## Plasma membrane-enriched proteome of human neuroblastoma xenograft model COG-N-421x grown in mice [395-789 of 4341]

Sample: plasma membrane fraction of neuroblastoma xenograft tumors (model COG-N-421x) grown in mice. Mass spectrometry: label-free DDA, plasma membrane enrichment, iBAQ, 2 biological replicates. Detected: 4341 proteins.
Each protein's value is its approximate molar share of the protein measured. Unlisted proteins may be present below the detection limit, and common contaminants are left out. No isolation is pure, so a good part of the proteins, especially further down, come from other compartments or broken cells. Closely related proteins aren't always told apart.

| gene name | share (ppm) | seen in | annotated in |
| --- | --- | --- | --- |
| OPA1 | 470 | 2/2 | mitochondrion |
| RPS5 | 470 | 2/2 | cytoplasm and nucleus |
| IGFBP2 | 470 | 2/2 | secreted |
| PTTG1IP | 470 | 2/2 | membrane and cytoplasm |
| MAP1B | 470 | 2/2 | cytoplasm and cytoskeleton |
| TMEM35A | 470 | 2/2 | peroxisome and cytoplasmic vesicle |
| FAM162A | 460 | 2/2 | mitochondrion |
| SEC61G | 460 | 2/2 | endoplasmic reticulum |
| CSE1L | 460 | 2/2 | cytoplasm and nucleus |
| MIF | 460 | 2/2 | secreted and cytoplasm |
| CACYBP | 460 | 2/2 | nucleus and cytoplasm |
| PPP2R1A | 460 | 2/2 | cytoplasm and nucleus |
| TIMM13 | 460 | 2/2 | mitochondrion |
| RPS18 | 460 | 2/2 | cytoplasm |
| TMED7 | 450 | 2/2 | endoplasmic reticulum and Golgi |
| RPL35A | 450 | 2/2 | cytoplasm |
| DNAJB11 | 450 | 2/2 | endoplasmic reticulum |
| VAMP2 | 450 | 2/2 | cytoplasmic vesicle and secretory vesicle |
| TMEM97 | 450 | 2/2 | rough endoplasmic reticulum membrane and nucleus |
| CDK4 | 450 | 2/2 | cytoplasm and nucleus |
| KPNB1 | 450 | 2/2 | cytoplasm and nucleus |
| PCOLCE | 450 | 2/2 | secreted |
| RAB6A | 450 | 2/2 | Golgi and cytoplasmic vesicle |
| FASN | 450 | 2/2 | cytoplasm and melanosome |
| SFXN1 | 450 | 2/2 | mitochondrion |
| SLC1A5 | 440 | 2/2 | cell membrane and melanosome |
| DPYSL5 | 440 | 2/2 | cytoplasm |
| GPC2 | 440 | 2/2 | cell membrane and secreted |
| CDH2 | 440 | 2/2 | cell membrane and sarcolemma |
| RTN1 | 440 | 2/2 | endoplasmic reticulum and Golgi |
| CCT4 | 430 | 2/2 | cytoplasm and melanosome |
| PGD | 430 | 2/2 | cytoplasm |
| GNA11 | 430 | 2/2 | cell membrane and cytoplasm |
| RPS12 | 430 | 2/2 | cytoplasm and nucleus |
| NDUFS3 | 430 | 2/2 | mitochondrion |
| CAPZA1 | 430 | 2/2 | cytoplasm and cytoskeleton |
| RHOB | 430 | 2/2 | late endosome membrane and cell membrane |
| DIABLO | 420 | 2/2 | mitochondrion and cytoplasm |
| PARP1 | 420 | 2/2 | chromosome and nucleus |
| TOMM7 | 410 | 2/2 | mitochondrion |
| SPTB | 410 | 2/2 | cytoplasm and cytoskeleton |
| MCFD2 | 410 | 2/2 | endoplasmic reticulum and Golgi |
| CCT8 | 410 | 2/2 | cytoplasm and cytoskeleton |
| TMEM205 | 410 | 2/2 | membrane |
| ILF2 | 410 | 2/2 | nucleus and nucleolus |
| ERP29 | 400 | 2/2 | endoplasmic reticulum and melanosome |
| CRMP1 | 400 | 2/2 | cytoplasm and cytoskeleton |
| SCAMP2 | 400 | 2/2 | Golgi and recycling endosome membrane |
| GNAI1 | 400 | 2/2 | nucleus and cytoplasm |
| SDHB | 400 | 2/2 | mitochondrion |
| EPB41 | 400 | 2/2 | cytoplasm and cytoskeleton |
| DNAJA1 | 400 | 2/2 | membrane and cytoplasm |
| FAF2 | 400 | 2/2 | cytoplasm and lipid droplet |
| MANF | 390 | 2/2 | secreted and endoplasmic reticulum |
| LYN | 390 | 2/2 | cell membrane and nucleus |
| GSTP1 | 390 | 2/2 | cytoplasm and mitochondrion |
| AHSA1 | 390 | 2/2 | cytoplasm and cytosol |
| GLG1 | 390 | 2/2 | Golgi and cytoplasm |
| NAP1L4 | 390 | 2/2 | nucleus and cytoplasm |
| MLEC | 390 | 2/2 | endoplasmic reticulum |
| COA3 | 390 | 2/2 | mitochondrion |
| SPCS3 | 390 | 2/2 | endoplasmic reticulum |
| ATP6V1G1 | 380 | 2/2 | apical cell membrane |
| RPS2 | 380 | 2/2 | cytoplasm and nucleus |
| RPS28 | 380 | 2/2 | cytoplasm and cytosol |
| HINT1 | 380 | 2/2 | cytoplasm and nucleus |
| CCT7 | 380 | 2/2 | cytoplasm |
| RPL37A | 380 | 2/2 | cytoplasm |
| HNRNPA3 | 380 | 2/2 | nucleus |
| HNRNPC | 380 | 2/2 | nucleus |
| LETM1 | 380 | 2/2 | mitochondrion |
| KHDRBS1 | 370 | 2/2 | nucleus and cytoplasm |
| TMEM43 | 370 | 2/2 | endoplasmic reticulum and nucleus |
| UQCRQ | 370 | 2/2 | mitochondrion |
| MT-CO2 | 370 | 2/2 | mitochondrion |
| GDI2 | 370 | 2/2 | cytoplasm and membrane |
| EEF1D | 370 | 2/2 | nucleus |
| PRDX3 | 370 | 2/2 | mitochondrion and cytoplasm |
| PCSK1N | 370 | 2/2 | secreted and Golgi |
| PTRH2 | 370 | 2/2 | mitochondrion |
| NLGN4X | 370 | 2/2 | cell membrane and postsynaptic density membrane |
| XRCC5 | 370 | 2/2 | nucleus and nucleolus |
| NASP | 360 | 2/2 | cytoplasm and nucleus |
| TAC3 | 360 | 2/2 | secreted |
| CNPY2 | 360 | 2/2 | endoplasmic reticulum |
| TMEM9 | 360 | 2/2 | lysosome and late endosome membrane |
| RBBP4 | 360 | 2/2 | nucleus and chromosome |
| LIN7A | 360 | 2/2 | cell membrane and basolateral cell membrane |
| NDRG3 | 360 | 2/2 |  |
| ALYREF | 360 | 2/2 | nucleus and cytoplasm |
| SPTBN1 | 360 | 2/2 | cytoplasm and cytoskeleton |
| GLIPR2 | 360 | 2/2 | Golgi |
| SPTAN1 | 360 | 2/2 | cytoplasm and cytoskeleton |
| NDUFV1 | 360 | 2/2 | mitochondrion |
| NDUFS2 | 350 | 2/2 | mitochondrion |
| PRXL2A | 350 | 2/2 | cytoplasm and secreted |
| RAB3D | 350 | 2/2 | cell membrane |
| HADHB | 350 | 2/2 | mitochondrion and endoplasmic reticulum |
| UQCRFS1/UQCRFS1P1 | 350 | 2/2 | mitochondrion |
| SEC61A1 | 340 | 2/2 | endoplasmic reticulum |
| VIM | 340 | 2/2 | cytoplasm and cytoskeleton |
| PCYOX1 | 340 | 2/2 | lysosome |
| H1-10 | 340 | 2/2 | nucleus and chromosome |
| SCG3 | 340 | 2/2 | cytoplasmic vesicle and secretory vesicle |
| TMED4 | 340 | 2/2 | endoplasmic reticulum |
| PGAM5 | 340 | 2/2 | mitochondrion |
| PSME3 | 340 | 2/2 | nucleus and cytoplasm |
| PSMB6 | 340 | 2/2 | cytoplasm and nucleus |
| COMT | 340 | 2/2 | cytoplasm and cell membrane |
| ENO2 | 340 | 2/2 | cytoplasm and cell membrane |
| CAND1 | 340 | 2/2 | cytoplasm and nucleus |
| PTGES3 | 330 | 2/2 | cytoplasm |
| APEX1 | 330 | 2/2 | nucleus and nucleolus |
| NDUFB11 | 330 | 2/2 | mitochondrion |
| NDUFS1 | 320 | 2/2 | mitochondrion |
| GALNT2 | 320 | 2/2 | Golgi and secreted |
| HSD17B10 | 320 | 2/2 | mitochondrion |
| HM13 | 320 | 2/2 | endoplasmic reticulum and membrane |
| MDK | 320 | 2/2 | secreted |
| RHOT2 | 320 | 2/2 | mitochondrion |
| SRP9 | 320 | 2/2 | cytoplasm |
| CCT3 | 320 | 2/2 | cytoplasm |
| RAP2C | 320 | 2/2 | cytoplasm and recycling endosome membrane |
| SLC31A1 | 320 | 2/2 | cell membrane and early endosome membrane |
| LAMTOR3 | 320 | 2/2 | late endosome membrane |
| TRAP1 | 320 | 2/2 | mitochondrion |
| PALM | 310 | 2/2 | cell membrane and cell projection |
| DDX5 | 310 | 2/2 | nucleus and nucleolus |
| NPY | 310 | 2/2 | secreted and cytoplasmic vesicle |
| RPS26/RPS26P11 | 310 | 2/2 | cytoplasm and cytosol |
| TP53I11 | 310 | 2/2 | membrane |
| PSMA7 | 310 | 2/2 | cytoplasm and nucleus |
| SRP14 | 310 | 2/2 | cytoplasm |
| NDUFA13 | 310 | 2/2 | mitochondrion and nucleus |
| SYNCRIP | 310 | 2/2 | cytoplasm and microsome |
| AGK | 310 | 2/2 | mitochondrion |
| SLC25A1 | 300 | 2/2 | mitochondrion |
| NDUFB4 | 300 | 2/2 | mitochondrion |
| MPDU1 | 300 | 2/2 | membrane |
| STOM | 300 | 2/2 | cell membrane and cytoplasm |
| TXNDC12 | 300 | 2/2 | endoplasmic reticulum |
| SDC1 | 300 | 2/2 | membrane and secreted |
| ILF3 | 300 | 2/2 | nucleus and nucleolus |
| TPM3 | 300 | 2/2 | cytoplasm and cytoskeleton |
| SORT1 | 300 | 2/2 | Golgi and endosome membrane |
| OCC1 | 300 | 2/2 |  |
| CNTN1 | 300 | 2/2 | cell membrane |
| SRSF2/SRSF8 | 300 | 2/2 | nucleus and nucleoplasm |
| GPC6 | 290 | 2/2 | cell membrane and secreted |
| HSD17B11 | 290 | 2/2 | endoplasmic reticulum and lipid droplet |
| NDRG1 | 290 | 2/2 | cytoplasm and cytosol |
| PIP4P1 | 290 | 2/2 | late endosome membrane and lysosome |
| TIMM23/TIMM23B | 290 | 2/2 | mitochondrion |
| PPP2CA | 290 | 2/2 | cytoplasm and nucleus |
| PARK7 | 290 | 2/2 | cell membrane and cytoplasm |
| ATP6V1A | 290 | 2/2 | cytoplasm and cytosol |
| CEND1 | 290 | 2/2 | membrane |
| XPO1 | 290 | 2/2 | cytoplasm and nucleus |
| SLC25A4 | 290 | 2/2 | mitochondrion and membrane |
| S100A10 | 290 | 2/2 |  |
| NDUFS4 | 290 | 2/2 | mitochondrion |
| AIFM1 | 290 | 2/2 | mitochondrion and cytoplasm |
| HNRNPH1 | 290 | 2/2 | nucleus and nucleoplasm |
| L1CAM | 290 | 2/2 | cell membrane and cell projection |
| NDUFB9 | 290 | 2/2 | mitochondrion |
| STX16 | 290 | 2/2 | Golgi and cytoplasm |
| OSTC | 290 | 2/2 | endoplasmic reticulum and membrane |
| NIPSNAP1 | 290 | 2/2 | mitochondrion |
| MAPRE1 | 290 | 2/2 | cytoplasm and cytoskeleton |
| NDUFA12 | 290 | 2/2 | mitochondrion |
| BRI3BP | 280 | 2/2 | mitochondrion |
| TMED5 | 280 | 2/2 | endoplasmic reticulum and Golgi |
| PRAF2 | 280 | 2/2 | endosome membrane |
| HMGN1 | 280 | 2/2 | nucleus and cytoplasm |
| NRP2 | 280 | 2/2 | membrane and secreted |
| NDUFS5 | 280 | 2/2 | mitochondrion |
| TMEM165 | 280 | 2/2 | Golgi |
| LBR | 280 | 2/2 | nucleus and endoplasmic reticulum |
| NDUFA4 | 280 | 2/2 | mitochondrion |
| NDUFC2/NDUFC2-KCTD14 | 280 | 2/2 | mitochondrion |
| SEPTIN2 | 280 | 2/2 | cytoplasm and cytoskeleton |
| PSMA3 | 280 | 2/2 | cytoplasm and nucleus |
| GOLGA7 | 280 | 2/2 | Golgi |
| GOLIM4 | 280 | 2/2 | Golgi and endosome membrane |
| BOLA2 | 280 | 2/2 | cytoplasm and nucleus |
| ABCC1 | 280 | 2/2 | cell membrane and basolateral cell membrane |
| VKORC1 | 280 | 2/2 | endoplasmic reticulum |
| TOMM6 | 280 | 2/2 | mitochondrion |
| MICOS13 | 280 | 2/2 | mitochondrion |
| RCC2 | 280 | 2/2 | nucleus and nucleolus |
| CD200 | 280 | 2/2 | cell membrane |
| SEPTIN7 | 280 | 2/2 | cytoplasm and chromosome |
| JAM3 | 270 | 2/2 | cell membrane and cell junction |
| HMGN2/HMGN3 | 270 | 1/2 | nucleus and cytoplasm |
| PFDN4 | 270 | 2/2 | nucleus and cytoplasm |
| STX7 | 270 | 2/2 | early endosome membrane |
| CNP | 270 | 2/2 | membrane and melanosome |
| TXNDC5 | 270 | 2/2 | endoplasmic reticulum |
| ELMOD2 | 270 | 2/2 |  |
| GDAP1L1 | 270 | 2/2 |  |
| RAB1B | 270 | 2/2 | cytoplasm and membrane |
| SRPRB | 270 | 2/2 | endoplasmic reticulum |
| GDI1 | 270 | 2/2 | cytoplasm and Golgi |
| VSNL1 | 270 | 2/2 |  |
| NDUFB6 | 270 | 2/2 | mitochondrion |
| STIP1 | 270 | 2/2 | cytoplasm and nucleus |
| BANF1 | 270 | 2/2 | nucleus and chromosome |
| MPP1 | 270 | 2/2 | cell membrane and cell projection |
| HNRNPA0 | 270 | 2/2 | nucleus |
| CCT5 | 260 | 2/2 | cytoplasm and cytoskeleton |
| OCIAD2 | 260 | 2/2 | endosome and mitochondrion |
| TMPO | 260 | 2/2 | nucleus and chromosome |
| SAMM50 | 260 | 2/2 | mitochondrion and cytoplasm |
| AP2B1 | 260 | 2/2 | cell membrane and membrane |
| PODXL2 | 260 | 2/2 | membrane |
| PRNP | 260 | 2/2 | cell membrane and Golgi |
| NNT | 260 | 2/2 | mitochondrion |
| JPT1 | 260 | 2/2 | nucleus and cytoplasm |
| PPA1 | 260 | 2/2 | cytoplasm |
| FADS2 | 260 | 2/2 | endoplasmic reticulum |
| RPS24 | 260 | 2/2 | cytoplasm and nucleus |
| SPNS1 | 260 | 2/2 | lysosome and mitochondrion |
| EMD | 260 | 2/2 | nucleus |
| RUVBL1 | 260 | 2/2 | nucleus and nucleoplasm |
| LMNB1 | 250 | 2/2 | nucleus |
| ARL6IP5 | 250 | 2/2 | endoplasmic reticulum and cell membrane |
| HSPE1 | 250 | 2/2 | mitochondrion |
| CDS2 | 250 | 2/2 | endoplasmic reticulum |
| OCIAD1 | 250 | 2/2 | endosome |
| SLC25A10 | 250 | 2/2 | mitochondrion |
| DSTN | 250 | 2/2 |  |
| LAMTOR2 | 250 | 2/2 | late endosome membrane and lysosome |
| TCP1 | 250 | 2/2 | cytoplasm and cytosol |
| NDUFS6 | 250 | 2/2 | mitochondrion |
| PRPF19 | 250 | 2/2 | nucleus and nucleoplasm |
| FLVCR1 | 250 | 2/2 | cell membrane and mitochondrion |
| HS2ST1 | 250 | 2/2 | Golgi |
| CD47 | 250 | 2/2 | cell membrane |
| COX7C | 240 | 1/2 | mitochondrion |
| ACTR3 | 240 | 2/2 | cytoplasm and cytoskeleton |
| PYCR1 | 240 | 2/2 | mitochondrion |
| ERH | 240 | 2/2 | nucleus |
| PREB | 240 | 2/2 | endoplasmic reticulum and nucleus |
| PFN2 | 240 | 2/2 | cytoplasm and cytoskeleton |
| RPS15 | 240 | 2/2 | cytoplasm |
| CCT6A | 240 | 2/2 | cytoplasm |
| OTUB1 | 240 | 2/2 | cytoplasm |
| CYP51A1 | 240 | 2/2 | endoplasmic reticulum and microsome membrane |
| PRDX4 | 240 | 2/2 | cytoplasm and endoplasmic reticulum |
| ANXA1 | 240 | 2/2 | nucleus and cytoplasm |
| TMEM258 | 240 | 2/2 | membrane and endoplasmic reticulum |
| PTPN1 | 240 | 2/2 | endoplasmic reticulum |
| APOO | 240 | 2/2 | mitochondrion and secreted |
| NAPB | 240 | 2/2 | membrane |
| HMOX2 | 230 | 2/2 | microsome membrane and endoplasmic reticulum |
| HMGB3 | 230 | 2/2 | nucleus and chromosome |
| SERPINH1 | 230 | 2/2 | endoplasmic reticulum |
| SLC5A6 | 230 | 2/2 | cell membrane and apical cell membrane |
| STX1B | 230 | 2/2 | membrane and nucleus |
| RAB8A | 230 | 2/2 | cell membrane and Golgi |
| MTPN | 230 | 2/2 | cytoplasm and nucleus |
| RP2 | 230 | 2/2 | cell membrane and cell projection |
| RBP1 | 230 | 2/2 | cytoplasm and lipid droplet |
| RAB21 | 230 | 2/2 | endoplasmic reticulum and Golgi |
| GLO1 | 230 | 2/2 |  |
| HSD17B12 | 230 | 2/2 | endoplasmic reticulum |
| PACC1 | 230 | 2/2 | cell membrane |
| TMSB10 | 230 | 1/2 | cytoplasm and cytoskeleton |
| SERBP1 | 220 | 2/2 | cytoplasm and nucleus |
| PSMA4 | 220 | 2/2 | cytoplasm and nucleus |
| SFT2D2 | 220 | 2/2 | membrane |
| TUBB6 | 220 | 2/2 | cytoplasm and cytoskeleton |
| PPP1CB | 220 | 2/2 | cytoplasm and nucleus |
| NDUFB5 | 220 | 2/2 | mitochondrion |
| EIF1 | 220 | 2/2 | cytoplasm |
| TBCA | 220 | 2/2 | cytoplasm and cytoskeleton |
| ANXA5 | 220 | 2/2 |  |
| PLXNB2 | 220 | 2/2 | cell membrane |
| RPL27 | 220 | 2/2 | cytoplasm and cytosol |
| RALB | 220 | 2/2 | cell membrane and midbody |
| STX2 | 220 | 2/2 | membrane |
| MAOB | 220 | 2/2 | mitochondrion |
| CKMT1A | 220 | 2/2 | mitochondrion |
| NDUFS8 | 220 | 2/2 | mitochondrion |
| CLGN | 210 | 2/2 | endoplasmic reticulum |
| GNAZ | 210 | 2/2 | membrane |
| RAP2B | 210 | 2/2 | recycling endosome membrane |
| NARS1 | 210 | 2/2 | cytoplasm |
| AFG3L2 | 210 | 2/2 | mitochondrion |
| COX17 | 210 | 2/2 | mitochondrion and cytoplasm |
| VPS29 | 210 | 2/2 | cytoplasm and membrane |
| CASK | 210 | 2/2 | nucleus and cytoplasm |
| ARPC4 | 210 | 2/2 | cytoplasm and cytoskeleton |
| RAB3A | 210 | 2/2 | cytoplasm and cytosol |
| PSMA6 | 210 | 2/2 | cytoplasm and nucleus |
| SEZ6L2 | 210 | 2/2 | cell membrane and endoplasmic reticulum |
| CBX3 | 210 | 2/2 | nucleus |
| ERO1A | 210 | 2/2 | endoplasmic reticulum and Golgi |
| SDHC | 210 | 2/2 | mitochondrion |
| PANX1 | 210 | 2/2 | cell membrane and endoplasmic reticulum |
| PLXNA1 | 210 | 2/2 | cell membrane |
| SYNJ2BP | 210 | 2/2 | mitochondrion |
| FEN1 | 210 | 2/2 | nucleus and nucleolus |
| UBE2I | 210 | 2/2 | nucleus and cytoplasm |
| CS | 210 | 2/2 | mitochondrion |
| NSF | 210 | 2/2 | cytoplasm |
| RAB18 | 210 | 2/2 | endoplasmic reticulum and Golgi |
| SYTL4 | 210 | 2/2 | membrane and cell membrane |
| PSMA1 | 210 | 2/2 | cytoplasm and nucleus |
| STX8 | 210 | 2/2 | membrane |
| UBE2L3/UBE2L5 | 210 | 2/2 | nucleus and cytoplasm |
| SLC25A24 | 200 | 2/2 | mitochondrion |
| HDGF | 200 | 2/2 | nucleus and cytoplasm |
| SLIRP | 200 | 2/2 | mitochondrion and nucleus |
| TMX1 | 200 | 2/2 | endoplasmic reticulum and mitochondrion |
| RHEB | 200 | 2/2 | endomembrane system and lysosome |
| RPS3A | 200 | 2/2 | cytoplasm and nucleus |
| MARCHF5 | 200 | 2/2 | mitochondrion and endoplasmic reticulum |
| FNDC3A | 200 | 2/2 | Golgi |
| PSMB5 | 200 | 2/2 | cytoplasm and nucleus |
| SEC13 | 200 | 2/2 | cytoplasmic vesicle and copii-coated vesicle membrane |
| ADAM10 | 200 | 2/2 | cell membrane and Golgi |
| FAM3C | 200 | 2/2 | secreted and cytoplasmic vesicle |
| ARF5 | 200 | 2/2 | Golgi and cytoplasm |
| PTP4A2 | 200 | 2/2 | cell membrane and early endosome |
| TMEM128 | 200 | 2/2 | membrane |
| COPS6 | 200 | 2/2 | nucleus and cytoplasm |
| UBE2V1 | 200 | 2/2 | nucleus |
| RAB8B | 200 | 2/2 | cell membrane and cytoplasmic vesicle |
| ELOC | 200 | 2/2 | nucleus |
| LDAH | 200 | 2/2 | lipid droplet and endoplasmic reticulum |
| MTDH | 200 | 2/2 | endoplasmic reticulum and nucleus |
| PSMB1 | 200 | 2/2 | cytoplasm and nucleus |
| ZMPSTE24 | 200 | 2/2 | endoplasmic reticulum and nucleus |
| IGFBPL1 | 200 | 2/2 | secreted |
| PODXL | 190 | 2/2 | apical cell membrane and cell projection |
| PSMF1 | 190 | 2/2 | cytoplasm and endoplasmic reticulum |
| CHMP6 | 190 | 2/2 | endomembrane system and endosome membrane |
| CNBP | 190 | 2/2 | nucleus and cytoplasm |
| DCTN2 | 190 | 2/2 | cytoplasm and cytoskeleton |
| DYNLRB1 | 190 | 2/2 | cytoplasm and cytoskeleton |
| SELENOF | 190 | 2/2 | endoplasmic reticulum |
| GAL | 190 | 2/2 | secreted |
| DHCR7 | 190 | 2/2 | endoplasmic reticulum |
| YIF1B | 190 | 2/2 | endoplasmic reticulum and Golgi |
| FH | 190 | 2/2 | mitochondrion and cytoplasm |
| ATAD3A | 190 | 2/2 | mitochondrion |
| MCM7 | 190 | 2/2 | nucleus and chromosome |
| STT3A | 190 | 2/2 | endoplasmic reticulum |
| NUCB1 | 190 | 2/2 | Golgi and cytoplasm |
| DHX9 | 190 | 2/2 | nucleus and nucleoplasm |
| WDR1 | 190 | 2/2 | cytoplasm and cytoskeleton |
| MRPL12 | 190 | 2/2 | mitochondrion |
| NDUFV2 | 190 | 2/2 | mitochondrion |
| SV2A | 190 | 2/2 | presynapse and cytoplasmic vesicle |
| UFM1 | 180 | 2/2 | nucleus and cytoplasm |
| MMGT1 | 180 | 2/2 | endoplasmic reticulum and Golgi |
| RUVBL2 | 180 | 2/2 | nucleus and nucleoplasm |
| SMIM20 | 180 | 1/2 | mitochondrion and secreted |
| KDELR1 | 180 | 2/2 | Golgi and cytoplasmic vesicle |
| DCTPP1 | 180 | 2/2 | mitochondrion and nucleus |
| PAFAH1B2 | 180 | 2/2 | cytoplasm |
| ACTR1A | 180 | 2/2 | cytoplasm and cytoskeleton |
| PLD3 | 180 | 2/2 | endoplasmic reticulum and lysosome |
| CDC37 | 180 | 2/2 | cytoplasm |
| PAGE5 | 180 | 2/2 |  |
| ATP5IF1 | 180 | 2/2 | mitochondrion |
| PAFAH1B3 | 180 | 2/2 | cytoplasm |
| RANGAP1 | 180 | 2/2 | cytoplasm and nucleus |
| ATP6V1F | 180 | 2/2 | cytoplasmic vesicle and secretory vesicle |
| USP14 | 180 | 2/2 | cytoplasm and cell membrane |
| PSMC5 | 180 | 2/2 | cytoplasm and nucleus |
| RPS9 | 180 | 2/2 | cytoplasm and nucleus |
| GPRIN1 | 180 | 2/2 | cell membrane and cell projection |
| PFKP | 180 | 2/2 | cytoplasm |
| TIMM8A | 180 | 2/2 | mitochondrion |
| UBA1 | 180 | 2/2 | cytoplasm and mitochondrion |
| OXSR1 | 180 | 2/2 | cytoplasm |
| SSB | 180 | 2/2 | nucleus |
| C1orf21 | 180 | 2/2 |  |
| MT-ND5 | 180 | 2/2 | mitochondrion |
| GDPD1 | 180 | 2/2 | cytoplasm and membrane |
| FKBP4 | 180 | 2/2 | cytoplasm and cytosol |
| PSMB3 | 180 | 2/2 | cytoplasm and nucleus |
| ATP6V1D | 180 | 2/2 | membrane and cytoplasmic vesicle |
| NDUFA2 | 180 | 2/2 | mitochondrion |
| IGSF3 | 180 | 2/2 | membrane |
| ABCB6 | 180 | 2/2 | cell membrane and mitochondrion |
| CLTA | 180 | 2/2 | cytoplasmic vesicle membrane and membrane |
| CHP1 | 180 | 2/2 | nucleus and cytoplasm |
| JUP | 170 | 2/2 | cell junction and adherens junction |
| S100A11 | 170 | 2/2 | cytoplasm and nucleus |
| PSMB2 | 170 | 2/2 | cytoplasm and nucleus |
| SRSF1 | 170 | 2/2 | cytoplasm and nucleus |
| PIGU | 170 | 2/2 | endoplasmic reticulum |